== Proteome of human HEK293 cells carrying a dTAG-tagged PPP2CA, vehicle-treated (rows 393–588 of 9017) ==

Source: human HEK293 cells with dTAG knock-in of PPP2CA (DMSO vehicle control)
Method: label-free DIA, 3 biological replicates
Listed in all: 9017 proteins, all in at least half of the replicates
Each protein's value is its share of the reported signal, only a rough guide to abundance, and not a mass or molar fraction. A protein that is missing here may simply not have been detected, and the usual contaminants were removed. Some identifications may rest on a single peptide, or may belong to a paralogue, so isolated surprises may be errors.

{"Rank": 393, "Symbol": "EPPK1", "Description": "Epiplakin", "Amount (ppm)": 380, "Found in": "3/3"}
{"Rank": 394, "Symbol": "PDCD5", "Description": "Programmed cell death protein 5", "Amount (ppm)": 370, "Found in": "3/3"}
{"Rank": 395, "Symbol": "RPL35", "Description": "Large ribosomal subunit protein uL29", "Amount (ppm)": 370, "Found in": "3/3"}
{"Rank": 396, "Symbol": "PDHA1", "Description": "Pyruvate dehydrogenase E1 component subunit alpha, somatic form, mitochondrial", "Amount (ppm)": 370, "Found in": "3/3"}
{"Rank": 397, "Symbol": "PRDX4", "Description": "Peroxiredoxin-4", "Amount (ppm)": 370, "Found in": "3/3"}
{"Rank": 398, "Symbol": "MCM2", "Description": "DNA replication licensing factor MCM2", "Amount (ppm)": 370, "Found in": "3/3"}
{"Rank": 399, "Symbol": "PRKDC", "Description": "DNA-dependent protein kinase catalytic subunit", "Amount (ppm)": 370, "Found in": "3/3"}
{"Rank": 400, "Symbol": "CRKL", "Description": "Crk-like protein", "Amount (ppm)": 370, "Found in": "3/3"}
{"Rank": 401, "Symbol": "DDX18", "Description": "ATP-dependent RNA helicase DDX18", "Amount (ppm)": 370, "Found in": "3/3"}
{"Rank": 402, "Symbol": "ENSA", "Description": "Alpha-endosulfine", "Amount (ppm)": 370, "Found in": "3/3"}
{"Rank": 403, "Symbol": "ELAVL1", "Description": "ELAV-like protein 1", "Amount (ppm)": 370, "Found in": "3/3"}
{"Rank": 404, "Symbol": "PSMB2", "Description": "Proteasome subunit beta type-2", "Amount (ppm)": 370, "Found in": "3/3"}
{"Rank": 405, "Symbol": "LSM3", "Description": "U6 snRNA-associated Sm-like protein LSm3", "Amount (ppm)": 370, "Found in": "3/3"}
{"Rank": 406, "Symbol": "API5", "Description": "Apoptosis inhibitor 5", "Amount (ppm)": 370, "Found in": "3/3"}
{"Rank": 407, "Symbol": "RAB7A", "Description": "Ras-related protein Rab-7a", "Amount (ppm)": 360, "Found in": "3/3"}
{"Rank": 408, "Symbol": "DHX15", "Description": "ATP-dependent RNA helicase DHX15", "Amount (ppm)": 360, "Found in": "3/3"}
{"Rank": 409, "Symbol": "LARS1", "Description": "Leucine--tRNA ligase, cytoplasmic", "Amount (ppm)": 360, "Found in": "3/3"}
{"Rank": 410, "Symbol": "RAD23B", "Description": "UV excision repair protein RAD23 homolog B", "Amount (ppm)": 360, "Found in": "3/3"}
{"Rank": 411, "Symbol": "H1-10", "Description": "Histone H1.10", "Amount (ppm)": 360, "Found in": "3/3"}
{"Rank": 412, "Symbol": "UBE2D2/UBE2D3", "Description": "Ubiquitin-conjugating enzyme E2 D2", "Amount (ppm)": 360, "Found in": "3/3"}
{"Rank": 413, "Symbol": "GDI2", "Description": "Rab GDP dissociation inhibitor beta", "Amount (ppm)": 360, "Found in": "3/3"}
{"Rank": 414, "Symbol": "UGT2B15/UGT2B17", "Description": "UDP-glucuronosyltransferase 2B15", "Amount (ppm)": 360, "Found in": "3/3"}
{"Rank": 415, "Symbol": "SNU13", "Description": "NHP2-like protein 1", "Amount (ppm)": 360, "Found in": "3/3"}
{"Rank": 416, "Symbol": "EIF1/EIF1B", "Description": "Eukaryotic translation initiation factor 1", "Amount (ppm)": 360, "Found in": "3/3"}
{"Rank": 417, "Symbol": "DEK", "Description": "Protein DEK", "Amount (ppm)": 360, "Found in": "3/3"}
{"Rank": 418, "Symbol": "CACYBP", "Description": "Calcyclin-binding protein", "Amount (ppm)": 360, "Found in": "3/3"}
{"Rank": 419, "Symbol": "PSAP", "Description": "Prosaposin", "Amount (ppm)": 360, "Found in": "3/3"}
{"Rank": 420, "Symbol": "EIF2S1", "Description": "Eukaryotic translation initiation factor 2 subunit 1", "Amount (ppm)": 360, "Found in": "3/3"}
{"Rank": 421, "Symbol": "RBM39", "Description": "RNA-binding protein 39", "Amount (ppm)": 350, "Found in": "3/3"}
{"Rank": 422, "Symbol": "UBA2", "Description": "SUMO-activating enzyme subunit 2", "Amount (ppm)": 350, "Found in": "3/3"}
{"Rank": 423, "Symbol": "STUB1", "Description": "E3 ubiquitin-protein ligase CHIP", "Amount (ppm)": 350, "Found in": "3/3"}
{"Rank": 424, "Symbol": "TMEM33", "Description": "Transmembrane protein 33", "Amount (ppm)": 350, "Found in": "3/3"}
{"Rank": 425, "Symbol": "ANP32E", "Description": "Acidic leucine-rich nuclear phosphoprotein 32 family member E", "Amount (ppm)": 350, "Found in": "3/3"}
{"Rank": 426, "Symbol": "RBBP7", "Description": "Histone-binding protein RBBP7", "Amount (ppm)": 350, "Found in": "3/3"}
{"Rank": 427, "Symbol": "RTCB", "Description": "RNA-splicing ligase RtcB homolog", "Amount (ppm)": 350, "Found in": "3/3"}
{"Rank": 428, "Symbol": "PRPH/VIM", "Description": "Peripherin", "Amount (ppm)": 350, "Found in": "3/3"}
{"Rank": 429, "Symbol": "MT-CO2", "Description": "Cytochrome c oxidase subunit 2", "Amount (ppm)": 350, "Found in": "3/3"}
{"Rank": 430, "Symbol": "DARS1", "Description": "Aspartate--tRNA ligase, cytoplasmic", "Amount (ppm)": 350, "Found in": "3/3"}
{"Rank": 431, "Symbol": "PSMB5", "Description": "Proteasome subunit beta type-5", "Amount (ppm)": 350, "Found in": "3/3"}
{"Rank": 432, "Symbol": "NUTF2", "Description": "Nuclear transport factor 2", "Amount (ppm)": 350, "Found in": "3/3"}
{"Rank": 433, "Symbol": "MAPRE1", "Description": "Microtubule-associated protein RP/EB family member 1", "Amount (ppm)": 350, "Found in": "3/3"}
{"Rank": 434, "Symbol": "PCBP3", "Description": "Poly(rC)-binding protein 3", "Amount (ppm)": 350, "Found in": "3/3"}
{"Rank": 435, "Symbol": "SAFB/SAFB2", "Description": "Scaffold attachment factor B1", "Amount (ppm)": 350, "Found in": "3/3"}
{"Rank": 436, "Symbol": "EIF4A3", "Description": "Eukaryotic initiation factor 4A-III", "Amount (ppm)": 350, "Found in": "3/3"}
{"Rank": 437, "Symbol": "DDX39B", "Description": "Spliceosome RNA helicase DDX39B", "Amount (ppm)": 350, "Found in": "3/3"}
{"Rank": 438, "Symbol": "RHOA", "Description": "Transforming protein RhoA", "Amount (ppm)": 350, "Found in": "3/3"}
{"Rank": 439, "Symbol": "PSMC1", "Description": "26S proteasome regulatory subunit 4", "Amount (ppm)": 350, "Found in": "3/3"}
{"Rank": 440, "Symbol": "RAP1A/RAP1B", "Description": "Ras-related protein Rap-1A", "Amount (ppm)": 350, "Found in": "3/3"}
{"Rank": 441, "Symbol": "RNH1", "Description": "Ribonuclease inhibitor", "Amount (ppm)": 350, "Found in": "3/3"}
{"Rank": 442, "Symbol": "RPLP1", "Description": "Large ribosomal subunit protein P1", "Amount (ppm)": 340, "Found in": "3/3"}
{"Rank": 443, "Symbol": "MRPL12", "Description": "Large ribosomal subunit protein bL12m", "Amount (ppm)": 340, "Found in": "3/3"}
{"Rank": 444, "Symbol": "PAFAH1B2", "Description": "Platelet-activating factor acetylhydrolase IB subunit alpha2", "Amount (ppm)": 340, "Found in": "3/3"}
{"Rank": 445, "Symbol": "RTN4", "Description": "Reticulon-4", "Amount (ppm)": 340, "Found in": "3/3"}
{"Rank": 446, "Symbol": "UBQLN1/UBQLN4", "Description": "Ubiquilin-1", "Amount (ppm)": 340, "Found in": "3/3"}
{"Rank": 447, "Symbol": "EIF3F", "Description": "Eukaryotic translation initiation factor 3 subunit F", "Amount (ppm)": 340, "Found in": "3/3"}
{"Rank": 448, "Symbol": "SNRPA1", "Description": "U2 small nuclear ribonucleoprotein A'", "Amount (ppm)": 340, "Found in": "3/3"}
{"Rank": 449, "Symbol": "CEPT1", "Description": "Choline/ethanolaminephosphotransferase 1", "Amount (ppm)": 340, "Found in": "3/3"}
{"Rank": 450, "Symbol": "MATR3", "Description": "Matrin-3", "Amount (ppm)": 340, "Found in": "3/3"}
{"Rank": 451, "Symbol": "GSPT2", "Description": "Eukaryotic peptide chain release factor GTP-binding subunit ERF3B", "Amount (ppm)": 340, "Found in": "3/3"}
{"Rank": 452, "Symbol": "DDT", "Description": "D-dopachrome decarboxylase", "Amount (ppm)": 340, "Found in": "3/3"}
{"Rank": 453, "Symbol": "RPS15", "Description": "Small ribosomal subunit protein uS19", "Amount (ppm)": 340, "Found in": "3/3"}
{"Rank": 454, "Symbol": "NARS1", "Description": "Asparagine--tRNA ligase, cytoplasmic", "Amount (ppm)": 340, "Found in": "3/3"}
{"Rank": 455, "Symbol": "DDB1", "Description": "DNA damage-binding protein 1", "Amount (ppm)": 330, "Found in": "3/3"}
{"Rank": 456, "Symbol": "FKBP3", "Description": "Peptidyl-prolyl cis-trans isomerase FKBP3", "Amount (ppm)": 330, "Found in": "3/3"}
{"Rank": 457, "Symbol": "XPO1", "Description": "Exportin-1", "Amount (ppm)": 330, "Found in": "3/3"}
{"Rank": 458, "Symbol": "PCID2", "Description": "PCI domain-containing protein 2", "Amount (ppm)": 330, "Found in": "3/3"}
{"Rank": 459, "Symbol": "YWHAB", "Description": "14-3-3 protein beta/alpha", "Amount (ppm)": 330, "Found in": "3/3"}
{"Rank": 460, "Symbol": "SKP1", "Description": "S-phase kinase-associated protein 1", "Amount (ppm)": 330, "Found in": "3/3"}
{"Rank": 461, "Symbol": "CHAC2", "Description": "Glutathione-specific gamma-glutamylcyclotransferase 2", "Amount (ppm)": 330, "Found in": "3/3"}
{"Rank": 462, "Symbol": "AHSA1", "Description": "Activator of 90 kDa heat shock protein ATPase homolog 1", "Amount (ppm)": 330, "Found in": "3/3"}
{"Rank": 463, "Symbol": "SUMO1", "Description": "Small ubiquitin-related modifier 1", "Amount (ppm)": 320, "Found in": "3/3"}
{"Rank": 464, "Symbol": "TOP1", "Description": "DNA topoisomerase 1", "Amount (ppm)": 320, "Found in": "3/3"}
{"Rank": 465, "Symbol": "ARPP19/ENSA", "Description": "cAMP-regulated phosphoprotein 19", "Amount (ppm)": 320, "Found in": "3/3"}
{"Rank": 466, "Symbol": "CHCHD2", "Description": "Coiled-coil-helix-coiled-coil-helix domain-containing protein 2", "Amount (ppm)": 320, "Found in": "3/3"}
{"Rank": 467, "Symbol": "SNRPG/SNRPGP15", "Description": "Small nuclear ribonucleoprotein G", "Amount (ppm)": 320, "Found in": "3/3"}
{"Rank": 468, "Symbol": "HDAC2", "Description": "Histone deacetylase 2", "Amount (ppm)": 320, "Found in": "3/3"}
{"Rank": 469, "Symbol": "BUB3", "Description": "Mitotic checkpoint protein BUB3", "Amount (ppm)": 320, "Found in": "3/3"}
{"Rank": 470, "Symbol": "ALDH18A1", "Description": "Delta-1-pyrroline-5-carboxylate synthase", "Amount (ppm)": 320, "Found in": "3/3"}
{"Rank": 471, "Symbol": "MAP4", "Description": "Microtubule-associated protein 4", "Amount (ppm)": 320, "Found in": "3/3"}
{"Rank": 472, "Symbol": "PLS1/PLS3", "Description": "Plastin-1", "Amount (ppm)": 320, "Found in": "3/3"}
{"Rank": 473, "Symbol": "SF3B2", "Description": "Splicing factor 3B subunit 2", "Amount (ppm)": 320, "Found in": "3/3"}
{"Rank": 474, "Symbol": "EIF6", "Description": "Eukaryotic translation initiation factor 6", "Amount (ppm)": 320, "Found in": "3/3"}
{"Rank": 475, "Symbol": "LMNB1", "Description": "Lamin-B1", "Amount (ppm)": 320, "Found in": "3/3"}
{"Rank": 476, "Symbol": "GNL3", "Description": "Guanine nucleotide-binding protein-like 3", "Amount (ppm)": 320, "Found in": "3/3"}
{"Rank": 477, "Symbol": "AKR1A1", "Description": "Aldo-keto reductase family 1 member A1", "Amount (ppm)": 320, "Found in": "3/3"}
{"Rank": 478, "Symbol": "SRM", "Description": "Spermidine synthase", "Amount (ppm)": 320, "Found in": "3/3"}
{"Rank": 479, "Symbol": "PSMC2", "Description": "26S proteasome regulatory subunit 7", "Amount (ppm)": 310, "Found in": "3/3"}
{"Rank": 480, "Symbol": "MYH9", "Description": "Myosin-9", "Amount (ppm)": 310, "Found in": "3/3"}
{"Rank": 481, "Symbol": "MCM6", "Description": "DNA replication licensing factor MCM6", "Amount (ppm)": 310, "Found in": "3/3"}
{"Rank": 482, "Symbol": "PPP1CC", "Description": "Serine/threonine-protein phosphatase PP1-gamma catalytic subunit", "Amount (ppm)": 310, "Found in": "3/3"}
{"Rank": 483, "Symbol": "EIF3H", "Description": "Eukaryotic translation initiation factor 3 subunit H", "Amount (ppm)": 310, "Found in": "3/3"}
{"Rank": 484, "Symbol": "NOP58", "Description": "Nucleolar protein 58", "Amount (ppm)": 310, "Found in": "3/3"}
{"Rank": 485, "Symbol": "HDGF", "Description": "Hepatoma-derived growth factor", "Amount (ppm)": 310, "Found in": "3/3"}
{"Rank": 486, "Symbol": "KPNA1/KPNA5/KPNA6", "Description": "Importin subunit alpha-5", "Amount (ppm)": 310, "Found in": "3/3"}
{"Rank": 487, "Symbol": "NUP35", "Description": "Nucleoporin NUP35", "Amount (ppm)": 310, "Found in": "3/3"}
{"Rank": 488, "Symbol": "ATP5ME", "Description": "ATP synthase F(0) complex subunit e, mitochondrial", "Amount (ppm)": 310, "Found in": "3/3"}
{"Rank": 489, "Symbol": "DAZAP1", "Description": "DAZ-associated protein 1", "Amount (ppm)": 310, "Found in": "3/3"}
{"Rank": 490, "Symbol": "DCTPP1", "Description": "dCTP pyrophosphatase 1", "Amount (ppm)": 310, "Found in": "3/3"}
{"Rank": 491, "Symbol": "PRMT5", "Description": "Protein arginine N-methyltransferase 5", "Amount (ppm)": 310, "Found in": "3/3"}
{"Rank": 492, "Symbol": "SRI", "Description": "Sorcin", "Amount (ppm)": 310, "Found in": "3/3"}
{"Rank": 493, "Symbol": "NEDD8", "Description": "Ubiquitin-like protein NEDD8", "Amount (ppm)": 310, "Found in": "3/3"}
{"Rank": 494, "Symbol": "ABCE1", "Description": "ATP-binding cassette sub-family E member 1", "Amount (ppm)": 300, "Found in": "3/3"}
{"Rank": 495, "Symbol": "ACP1", "Description": "Low molecular weight phosphotyrosine protein phosphatase", "Amount (ppm)": 300, "Found in": "3/3"}
{"Rank": 496, "Symbol": "YBX3", "Description": "Y-box-binding protein 3", "Amount (ppm)": 300, "Found in": "3/3"}
{"Rank": 497, "Symbol": "TUFM", "Description": "Elongation factor Tu, mitochondrial", "Amount (ppm)": 300, "Found in": "3/3"}
{"Rank": 498, "Symbol": "CDC37", "Description": "Hsp90 co-chaperone Cdc37", "Amount (ppm)": 300, "Found in": "3/3"}
{"Rank": 499, "Symbol": "VAT1", "Description": "Synaptic vesicle membrane protein VAT-1 homolog", "Amount (ppm)": 300, "Found in": "3/3"}
{"Rank": 500, "Symbol": "UBE2L3", "Description": "Ubiquitin-conjugating enzyme E2 L3", "Amount (ppm)": 300, "Found in": "3/3"}
{"Rank": 501, "Symbol": "THRAP3", "Description": "Thyroid hormone receptor-associated protein 3", "Amount (ppm)": 300, "Found in": "3/3"}
{"Rank": 502, "Symbol": "PSMB4", "Description": "Proteasome subunit beta type-4", "Amount (ppm)": 300, "Found in": "3/3"}
{"Rank": 503, "Symbol": "RPL37A", "Description": "Large ribosomal subunit protein eL43", "Amount (ppm)": 300, "Found in": "3/3"}
{"Rank": 504, "Symbol": "ATP5F1C", "Description": "ATP synthase F(1) complex subunit gamma, mitochondrial", "Amount (ppm)": 300, "Found in": "3/3"}
{"Rank": 505, "Symbol": "PSMC5", "Description": "26S proteasome regulatory subunit 8", "Amount (ppm)": 300, "Found in": "3/3"}
{"Rank": 506, "Symbol": "EIF3D", "Description": "Eukaryotic translation initiation factor 3 subunit D", "Amount (ppm)": 300, "Found in": "3/3"}
{"Rank": 507, "Symbol": "MYL12A/MYL12B", "Description": "Myosin regulatory light chain 12A", "Amount (ppm)": 300, "Found in": "3/3"}
{"Rank": 508, "Symbol": "PSMC3", "Description": "26S proteasome regulatory subunit 6A", "Amount (ppm)": 290, "Found in": "3/3"}
{"Rank": 509, "Symbol": "HMGB2", "Description": "High mobility group protein B2", "Amount (ppm)": 290, "Found in": "3/3"}
{"Rank": 510, "Symbol": "TFAM", "Description": "Transcription factor A, mitochondrial", "Amount (ppm)": 290, "Found in": "3/3"}
{"Rank": 511, "Symbol": "PABPC4", "Description": "Polyadenylate-binding protein 4", "Amount (ppm)": 290, "Found in": "3/3"}
{"Rank": 512, "Symbol": "NUDC", "Description": "Nuclear migration protein nudC", "Amount (ppm)": 290, "Found in": "3/3"}
{"Rank": 513, "Symbol": "ALYREF", "Description": "THO complex subunit 4", "Amount (ppm)": 290, "Found in": "3/3"}
{"Rank": 514, "Symbol": "ATP5F1D", "Description": "ATP synthase F(1) complex subunit delta, mitochondrial", "Amount (ppm)": 290, "Found in": "3/3"}
{"Rank": 515, "Symbol": "DDOST", "Description": "Dolichyl-diphosphooligosaccharide--protein glycosyltransferase 48 kDa subunit", "Amount (ppm)": 290, "Found in": "3/3"}
{"Rank": 516, "Symbol": "TOP2A/TOP2B", "Description": "DNA topoisomerase 2-alpha", "Amount (ppm)": 290, "Found in": "3/3"}
{"Rank": 517, "Symbol": "PPP1CA/PPP1CB/PPP1CC", "Description": "Serine/threonine-protein phosphatase PP1-alpha catalytic subunit", "Amount (ppm)": 290, "Found in": "3/3"}
{"Rank": 518, "Symbol": "KATNAL2", "Description": "Katanin p60 ATPase-containing subunit A-like 2", "Amount (ppm)": 290, "Found in": "2/3"}
{"Rank": 519, "Symbol": "EIF2S2", "Description": "Eukaryotic translation initiation factor 2 subunit 2", "Amount (ppm)": 290, "Found in": "3/3"}
{"Rank": 520, "Symbol": "TUBB6", "Description": "Tubulin beta-6 chain", "Amount (ppm)": 290, "Found in": "3/3"}
{"Rank": 521, "Symbol": "COX5B", "Description": "Cytochrome c oxidase subunit 5B, mitochondrial", "Amount (ppm)": 290, "Found in": "3/3"}
{"Rank": 522, "Symbol": "SRP9", "Description": "Signal recognition particle 9 kDa protein", "Amount (ppm)": 290, "Found in": "3/3"}
{"Rank": 523, "Symbol": "EIF5", "Description": "Eukaryotic translation initiation factor 5", "Amount (ppm)": 290, "Found in": "3/3"}
{"Rank": 524, "Symbol": "SAP18", "Description": "Histone deacetylase complex subunit SAP18", "Amount (ppm)": 280, "Found in": "3/3"}
{"Rank": 525, "Symbol": "TBCA", "Description": "Tubulin-specific chaperone A", "Amount (ppm)": 280, "Found in": "3/3"}
{"Rank": 526, "Symbol": "MAT2A", "Description": "S-adenosylmethionine synthase isoform type-2", "Amount (ppm)": 280, "Found in": "3/3"}
{"Rank": 527, "Symbol": "HSD17B10", "Description": "3-hydroxyacyl-CoA dehydrogenase type-2", "Amount (ppm)": 280, "Found in": "3/3"}
{"Rank": 528, "Symbol": "BCLAF1", "Description": "Bcl-2-associated transcription factor 1", "Amount (ppm)": 280, "Found in": "3/3"}
{"Rank": 529, "Symbol": "COPA", "Description": "Coatomer subunit alpha", "Amount (ppm)": 280, "Found in": "3/3"}
{"Rank": 530, "Symbol": "RBM8A", "Description": "RNA-binding protein 8A", "Amount (ppm)": 280, "Found in": "3/3"}
{"Rank": 531, "Symbol": "WDR77", "Description": "Methylosome protein WDR77", "Amount (ppm)": 280, "Found in": "3/3"}
{"Rank": 532, "Symbol": "SRSF9", "Description": "Serine/arginine-rich splicing factor 9", "Amount (ppm)": 280, "Found in": "3/3"}
{"Rank": 533, "Symbol": "LSM4", "Description": "U6 snRNA-associated Sm-like protein LSm4", "Amount (ppm)": 280, "Found in": "3/3"}
{"Rank": 534, "Symbol": "RPA1", "Description": "Replication protein A 70 kDa DNA-binding subunit", "Amount (ppm)": 280, "Found in": "3/3"}
{"Rank": 535, "Symbol": "MCM7", "Description": "DNA replication licensing factor MCM7", "Amount (ppm)": 280, "Found in": "3/3"}
{"Rank": 536, "Symbol": "DNPH1", "Description": "5-hydroxymethyl-dUMP N-hydrolase", "Amount (ppm)": 280, "Found in": "3/3"}
{"Rank": 537, "Symbol": "FLII", "Description": "Protein flightless-1 homolog", "Amount (ppm)": 280, "Found in": "3/3"}
{"Rank": 538, "Symbol": "NAA15", "Description": "N-alpha-acetyltransferase 15, NatA auxiliary subunit", "Amount (ppm)": 280, "Found in": "3/3"}
{"Rank": 539, "Symbol": "ATP1B3", "Description": "Sodium/potassium-transporting ATPase subunit beta-3", "Amount (ppm)": 280, "Found in": "3/3"}
{"Rank": 540, "Symbol": "TUBB2A/TUBB2B", "Description": "Tubulin beta-2A chain", "Amount (ppm)": 280, "Found in": "3/3"}
{"Rank": 541, "Symbol": "SF1", "Description": "Splicing factor 1", "Amount (ppm)": 280, "Found in": "3/3"}
{"Rank": 542, "Symbol": "CALU", "Description": "Calumenin", "Amount (ppm)": 280, "Found in": "3/3"}
{"Rank": 543, "Symbol": "PPP2CA/PPP2CB", "Description": "Serine/threonine-protein phosphatase 2A catalytic subunit alpha isoform", "Amount (ppm)": 280, "Found in": "3/3"}
{"Rank": 544, "Symbol": "CAPZB", "Description": "F-actin-capping protein subunit beta", "Amount (ppm)": 280, "Found in": "3/3"}
{"Rank": 545, "Symbol": "PSMA3", "Description": "Proteasome subunit alpha type-3", "Amount (ppm)": 280, "Found in": "3/3"}
{"Rank": 546, "Symbol": "WARS1", "Description": "Tryptophan--tRNA ligase, cytoplasmic", "Amount (ppm)": 280, "Found in": "3/3"}
{"Rank": 547, "Symbol": "PSMC6", "Description": "26S proteasome regulatory subunit 10B", "Amount (ppm)": 280, "Found in": "3/3"}
{"Rank": 548, "Symbol": "ADSS2", "Description": "Adenylosuccinate synthetase isozyme 2", "Amount (ppm)": 270, "Found in": "3/3"}
{"Rank": 549, "Symbol": "PPAT", "Description": "Amidophosphoribosyltransferase", "Amount (ppm)": 270, "Found in": "3/3"}
{"Rank": 550, "Symbol": "ETF1", "Description": "Eukaryotic peptide chain release factor subunit 1", "Amount (ppm)": 270, "Found in": "3/3"}
{"Rank": 551, "Symbol": "EPRS1", "Description": "Bifunctional glutamate/proline--tRNA ligase", "Amount (ppm)": 270, "Found in": "3/3"}
{"Rank": 552, "Symbol": "ACTR2", "Description": "Actin-related protein 2", "Amount (ppm)": 270, "Found in": "3/3"}
{"Rank": 553, "Symbol": "GLRX3", "Description": "Glutaredoxin-3", "Amount (ppm)": 270, "Found in": "3/3"}
{"Rank": 554, "Symbol": "UROD", "Description": "Uroporphyrinogen decarboxylase", "Amount (ppm)": 270, "Found in": "3/3"}
{"Rank": 555, "Symbol": "PPP1CB", "Description": "Serine/threonine-protein phosphatase PP1-beta catalytic subunit", "Amount (ppm)": 270, "Found in": "3/3"}
{"Rank": 556, "Symbol": "RAB5A/RAB5B/RAB5C", "Description": "Ras-related protein Rab-5A", "Amount (ppm)": 270, "Found in": "3/3"}
{"Rank": 557, "Symbol": "UAP1", "Description": "UDP-N-acetylhexosamine pyrophosphorylase", "Amount (ppm)": 270, "Found in": "3/3"}
{"Rank": 558, "Symbol": "BOLA2", "Description": "BolA-like protein 2", "Amount (ppm)": 270, "Found in": "3/3"}
{"Rank": 559, "Symbol": "CWC27", "Description": "Spliceosome-associated protein CWC27 homolog", "Amount (ppm)": 270, "Found in": "3/3"}
{"Rank": 560, "Symbol": "HMGCS1", "Description": "Hydroxymethylglutaryl-CoA synthase, cytoplasmic", "Amount (ppm)": 270, "Found in": "3/3"}
{"Rank": 561, "Symbol": "STRAP", "Description": "Serine-threonine kinase receptor-associated protein", "Amount (ppm)": 260, "Found in": "3/3"}
{"Rank": 562, "Symbol": "SF3B1", "Description": "Splicing factor 3B subunit 1", "Amount (ppm)": 260, "Found in": "3/3"}
{"Rank": 563, "Symbol": "DYNLL1/DYNLL2", "Description": "Dynein light chain 1, cytoplasmic", "Amount (ppm)": 260, "Found in": "3/3"}
{"Rank": 564, "Symbol": "ADH5", "Description": "Alcohol dehydrogenase class-3", "Amount (ppm)": 260, "Found in": "3/3"}
{"Rank": 565, "Symbol": "CSDE1", "Description": "Cold shock domain-containing protein E1", "Amount (ppm)": 260, "Found in": "3/3"}
{"Rank": 566, "Symbol": "SF3B3", "Description": "Splicing factor 3B subunit 3", "Amount (ppm)": 260, "Found in": "3/3"}
{"Rank": 567, "Symbol": "FEN1", "Description": "Flap endonuclease 1", "Amount (ppm)": 260, "Found in": "3/3"}
{"Rank": 568, "Symbol": "UBE2I", "Description": "SUMO-conjugating enzyme UBC9", "Amount (ppm)": 260, "Found in": "3/3"}
{"Rank": 569, "Symbol": "SCP2", "Description": "Sterol carrier protein 2", "Amount (ppm)": 260, "Found in": "3/3"}
{"Rank": 570, "Symbol": "CPNE3", "Description": "Copine-3", "Amount (ppm)": 260, "Found in": "3/3"}
{"Rank": 571, "Symbol": "RAB11A/RAB11B", "Description": "Ras-related protein Rab-11A", "Amount (ppm)": 260, "Found in": "3/3"}
{"Rank": 572, "Symbol": "HNRNPH3", "Description": "Heterogeneous nuclear ribonucleoprotein H3", "Amount (ppm)": 260, "Found in": "3/3"}
{"Rank": 573, "Symbol": "HAT1", "Description": "Histone acetyltransferase type B catalytic subunit", "Amount (ppm)": 260, "Found in": "3/3"}
{"Rank": 574, "Symbol": "SARS1", "Description": "Serine--tRNA ligase, cytoplasmic", "Amount (ppm)": 250, "Found in": "3/3"}
{"Rank": 575, "Symbol": "NDUFA4", "Description": "Cytochrome c oxidase subunit NDUFA4", "Amount (ppm)": 250, "Found in": "3/3"}
{"Rank": 576, "Symbol": "AKR1B1", "Description": "Aldo-keto reductase family 1 member B1", "Amount (ppm)": 250, "Found in": "3/3"}
{"Rank": 577, "Symbol": "DLD", "Description": "Dihydrolipoyl dehydrogenase, mitochondrial", "Amount (ppm)": 250, "Found in": "3/3"}
{"Rank": 578, "Symbol": "PSMA2", "Description": "Proteasome subunit alpha type-2", "Amount (ppm)": 250, "Found in": "3/3"}
{"Rank": 579, "Symbol": "DDX1", "Description": "ATP-dependent RNA helicase DDX1", "Amount (ppm)": 250, "Found in": "3/3"}
{"Rank": 580, "Symbol": "TXNDC12", "Description": "Thioredoxin domain-containing protein 12", "Amount (ppm)": 250, "Found in": "3/3"}
{"Rank": 581, "Symbol": "ZNF207", "Description": "BUB3-interacting and GLEBS motif-containing protein ZNF207", "Amount (ppm)": 250, "Found in": "3/3"}
{"Rank": 582, "Symbol": "CDV3", "Description": "Protein CDV3 homolog", "Amount (ppm)": 250, "Found in": "3/3"}
{"Rank": 583, "Symbol": "SEPTIN2", "Description": "Septin-2", "Amount (ppm)": 250, "Found in": "3/3"}
{"Rank": 584, "Symbol": "CLNS1A", "Description": "Methylosome subunit pICln", "Amount (ppm)": 250, "Found in": "3/3"}
{"Rank": 585, "Symbol": "ACTR3", "Description": "Actin-related protein 3", "Amount (ppm)": 250, "Found in": "3/3"}
{"Rank": 586, "Symbol": "PSMD8", "Description": "26S proteasome non-ATPase regulatory subunit 8", "Amount (ppm)": 250, "Found in": "3/3"}
{"Rank": 587, "Symbol": "GSPT1/GSPT2", "Description": "Eukaryotic peptide chain release factor GTP-binding subunit ERF3A", "Amount (ppm)": 250, "Found in": "3/3"}
{"Rank": 588, "Symbol": "MT-ATP6", "Description": "ATP synthase F(0) complex subunit a", "Amount (ppm)": 250, "Found in": "3/3"}